# SAC3 family protein B (SAC3B) in Arabidopsis thaliana [F4JAU2]

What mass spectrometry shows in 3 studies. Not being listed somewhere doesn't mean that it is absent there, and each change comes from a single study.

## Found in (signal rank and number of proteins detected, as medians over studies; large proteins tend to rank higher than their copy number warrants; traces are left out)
- embryo [rank 720 of 1900 (1 study)]
- seed [rank 3800 of 7800 (1 study)]
- whole plant [rank 6700 of 10000 (1 study)]